**Small molecules in blood plasma of sedentary adult female F344 rats by reversed-phase negative-mode LC-MS**

Blood plasma was collected from adult female Fischer 344 rats that served as sedentary controls in an eight-week treadmill endurance training study. The controls were placed on a stationary treadmill for 15 minutes a day, five days a week, to match the handling of the trained rats. Small molecules were profiled by untargeted reversed-phase liquid chromatography–mass spectrometry in negative ion mode, which favours acidic compounds such as fatty acids, bile acids and organic acids.

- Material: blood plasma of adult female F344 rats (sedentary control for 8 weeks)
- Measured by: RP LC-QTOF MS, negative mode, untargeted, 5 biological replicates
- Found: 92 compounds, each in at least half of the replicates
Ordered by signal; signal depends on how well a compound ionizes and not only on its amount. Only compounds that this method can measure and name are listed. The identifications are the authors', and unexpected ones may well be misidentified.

Rank	Metabolite
1	FA 18:1
2	FA 18:2
3	Tauro-alpha-muricholic acid or Tauro-beta-muricholic acid
4	FA 16:0
5	FA 20:4
6	FA 16:1
7	FA 18:0
8	Glycocholic acid
9	Glycohyocholic acid
10	FA 18:3
11	Taurohyocholic acid
12	Tauromuricholic acid
13	Tauro-alpha-muricholic acid
14	FA 22:6
15	FA 20:1
16	FA 14:0
17	FA 20:3
18	Tryptophan
19	EPA
20	FA 22:4
21	FA 20:2
22	Taurochenodeoxycholic acid
23	Cholic acid
24	FA 19:1
25	FA 22:5
26	FA 14:1
27	FA 17:0
28	Sphingosine 1-phosphate
29	Deoxycholic acid
30	alpha-Muricholic acid
31	Citric acid
32	FA 24:1
33	Tyrosine
34	FA 18:4
35	FA 16:0;O
36	3-Hydroxybutyric acid
37	Phenylalanine
38	Taurodeoxycholic acid
39	FA 20:0
40	Hyodeoxycholic acid
41	Uric acid
42	FA 17:1;O2
43	Lactic acid
44	FA 14:2
45	beta-Muricholic acid
46	Glycochenodeoxycholic acid
47	Chenodeoxycholic acid
48	4-Methyl-2-oxopentanoic acid
49	2-Hydroxybutyric acid
50	Taurohyodeoxycholic acid
51	Tauroursodeoxycholic acid
52	FA 12:0
53	FA 22:3
54	Aspartic acid
55	FA 14:0;O
56	Glycoursodeoxycholic acid
57	Glycohyodeoxycholic acid
58	Taurocholic acid
59	FA 24:0
60	Glycodeoxycholic acid
61	Glutamine
62	FA 22:0
63	Maleic acid
64	Lithocholic acid
65	FA 12:0;O
66	alpha-Tocopherol
67	Uridine
68	Taurine
69	Ursodeoxycholic acid
70	Hydroxyindoleacetic acid
71	AMP
72	gamma-Glutamylleucine
73	FA 11:1;O2
74	omega-Muricholic acid
75	Indolelactic acid
76	FA 12:1
77	FA 23:0
78	Histidine
79	cis-Aconitic acid
80	Phenylacetic acid
81	Glutamic acid
82	Succinic acid
83	Deoxycytidine
84	FA 10:0;O
85	Malic acid
86	gamma-Glutamylisoleucine
87	FA 8:0;O
88	Threonine
89	Hydroxyphenyllactic acid
90	Serine
91	N-Methylaspartic acid
92	Xanthosine

Free fatty acids lead the list, with oleic (18:1), linoleic (18:2), palmitic (16:0) and arachidonic (20:4) acids near the top. Taurine-conjugated muricholic and hyocholic acids rank highly among the bile acids, as expected in rodents, where muricholic acids are a major bile acid class. Signal in this mode depends strongly on how readily each compound ionizes, so ranks are best compared within a compound class.